== Kcnj10 ATP-sensitive inward rectifier potassium channel 10 in Mus musculus ==

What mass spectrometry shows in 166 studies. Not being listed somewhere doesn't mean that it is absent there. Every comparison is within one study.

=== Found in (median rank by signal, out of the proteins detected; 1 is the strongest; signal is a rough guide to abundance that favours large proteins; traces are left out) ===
  hypothalamus	#730 of 5000 (8 studies, middle half 600 to 1100)
  brainstem	#750 of 5000 (2 studies, 540 to 950)
  cortico-hippocampal neurons	#690 of 3800 (1 study)
  olfactory bulb	#710 of 3600 (3 studies, 600 to 1300)
  thalamus	#1100 of 5200 (2 studies, 840 to 1300)
  splenic red pulp macrophages	#1400 of 6400 (1 study)
  spinal cord	#980 of 3300 (5 studies, 580 to 1100)
  cerebellum	#1200 of 4500 (10 studies, middle half 1000 to 2000)
  astrocytes	#1700 of 6800 (2 studies, 730 to 2700)
  dentate gyrus	#1500 of 4700 (1 study)
  mixed forebrain culture	#1300 of 3300 (1 study)
  medial forebrain bundle	#900 of 1500 (1 study)
  brain	#1800 of 5800 (32 studies, middle half 1300 to 2400)
  hippocampal slice culture	#1000 of 1800 (1 study)
  striatum	#2000 of 6500 (5 studies, 720 to 3900)
  cortex	#1800 of 5400 (2 studies, 1700 to 2000)
  dentate gyrus granule cell layer	#1500 of 3700 (1 study)
  forebrain	#2300 of 7600 (1 study)
  hippocampal CA pyramidal cell layer	#1600 of 3800 (1 study)
  frontal cortex	#2000 of 5400 (2 studies, 1800 to 2100)
  suprachiasmatic nucleus	#1000 of 1500 (1 study)
  nucleus accumbens	#1700 of 3400 (2 studies, 980 to 2300)
  kidney tubules	#2300 of 6100 (2 studies)
  brain endothelial cells	#2200 of 5500 (3 studies, 2000 to 4800)
  glomerulus	#1900 of 4100 (2 studies, 1100 to 2800)
  ventral tegmental area	#1700 of 3200 (1 study)
  hippocampal neurons	#2700 of 7300 (2 studies, 2200 to 3200)
  cortical astrocytes	#2600 of 6500 (1 study)
  cerebral microvessels	#1600 of 2300 (1 study)
  hippocampus	#2200 of 4500 (33 studies, middle half 1900 to 2700)
  kidney	#2700 of 6000 (13 studies, middle half 2600 to 3800)
  corpus callosum	#2600 of 5100 (2 studies, 2200 to 2900)
  cerebral cortex	#2600 of 5000 (7 studies, 950 to 4400)
  retina	#2900 of 6100 (5 studies, 2300 to 4100)
  dorsal root ganglion	#3300 of 7900 (3 studies, 2000 to 3400)
  circle of Willis	#2700 of 4000 (1 study)
  prefrontal cortex	#3400 of 6200 (3 studies, 2300 to 3500)
  hippocampal graft (Homo sapiens with Mus musculus)	#4000 of 7600 (1 study)
  microglia	#4000 of 7200 (2 studies, 3000 to 5000)
  spinal cord stem cell cultures	#3300 of 4900 (1 study)
  spleen	#4900 of 8200 (2 studies, 4200 to 5700)
  kidney glomerulus	#5800 of 8800 (1 study)

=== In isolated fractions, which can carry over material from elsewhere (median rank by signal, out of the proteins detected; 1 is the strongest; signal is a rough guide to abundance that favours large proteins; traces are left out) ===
  brain and spinal cord, myelin	#430 of 4400 (1 study)
  brain, mitochondria	#300 of 1900 (1 study)
  inferior colliculus, synaptosome-enriched P2 fraction	#510 of 4700 (1 study)
  brain, membranes	#620 of 3900 (3 studies, 480 to 960)
  hippocampus, autophagic vesicles	#470 of 1800 (1 study)
  striatum, synaptic membranes	#590 of 2700 (2 studies, 470 to 720)
  striatum, synaptosomes	#1500 of 7800 (1 study)
  brain microvessels, microvascular fragments	#1700 of 9100 (1 study)
  hippocampus, synaptosomes	#1300 of 4800 (3 studies, 890 to 1700)
  cerebral cortex, synaptosomes	#1400 of 4800 (1 study)
  cerebral cortex, synaptoneurosomes	#2400 of 8600 (1 study)

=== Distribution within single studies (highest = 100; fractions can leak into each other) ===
  brain 100, kidney 30, liver 9
  microglia 100
  cerebellum 100, hippocampus 56, cerebral cortex 42
  brain 100, kidney 31, liver 15
  dorsal spinal cord 100, dorsal root ganglion 15, sciatic nerve 6, paw skin 4
  tectum 100, olfactory bulb 72, striatum 67, cerebellum 64, down to frontal cortex 20

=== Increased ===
  4 weeks vs 1 week of age, in brain of C57BL/6J mice: 7-fold (n=9)
  oxaliplatin (50 uM, 48 h) vs vehicle, in cultured dorsal root ganglion explants of adult wild-type mice: 3.2-fold (n=4)
  oxaliplatin (25 uM, 48 h) vs vehicle, in cultured dorsal root ganglion explants of adult wild-type mice: 2.6-fold (n=4)
  4 weeks vs 1 week of age, in kidney of C57BL/6J mice: 2.4-fold (n=10)

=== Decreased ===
  Pex2 knockout vs control, in brainstem of 10-day-old mice: 1.7-fold (n=5)
  unilateral ureteral obstruction vs sham operation, in kidney of adult mice: quantified only in Sham (n=5)
  liver-specific Uox knockout vs control, in kidney of mice with hepatocyte-specific Uox deletion and control mice: 1.7-fold (n=6)
  14-week-old vs 4-week-old females, in sciatic nerve of C57BL/6J mice: 1.5-fold (n=3)

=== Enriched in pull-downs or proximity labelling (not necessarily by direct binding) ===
  astrocyte TurboID endfoot pull-down vs tdTomato control pull-down, both LPS-injected, in streptavidin pull-downs of biotinylated proteins from isolated cortical blood vessels of adult mice with astrocyte-specific AAV expression: quantified only in TurboID LPS (n=3)
  anti-α1 IP vs anti-Gria2/3 control IP, in immunoprecipitates from mouse hippocampus extract: 3.5-fold (n=4)
  anti-α1 IP vs anti-Gria2/3 control IP, in immunoprecipitates from mouse olfactory bulb extract: 2.8-fold (n=4)

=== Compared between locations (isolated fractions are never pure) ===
  isolated brain endothelial cells vs full brain tissue, in Mus musculus: 2.3-fold lower (n=4)
  cerebellum vs hippocampus, males, in Mus musculus synaptic membranes: 3.1-fold higher (n=4)
  cerebellum vs frontal cortex, in Mus musculus: 3.2-fold higher (n=8)
  dorsal spinal cord vs dorsal root ganglia, in Mus musculus: 6.6-fold higher (n=6)
  kidney vs brain, in Mus musculus: 3.4-fold lower (n=2)
  kidney vs brain, in Mus musculus: 3.3-fold lower (n=2)
  liver vs brain, in Mus musculus: 12-fold lower (n=2)
  liver vs brain, in Mus musculus: 6.8-fold lower (n=2)

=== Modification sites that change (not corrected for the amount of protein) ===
  S345 phosphorylation (Q9JM63): pilocarpine-induced status epilepticus vs mock treatment, both 4 h after, diazepam given to both, in hippocampus of adult male C57BL/6N mice: 1.4-fold higher (n=4)
  S370 phosphorylation (Q9JM63): TrkC D240A;D242A knock-in vs wild type, in hippocampus of 4-week-old mice: 1.5-fold higher (n=4)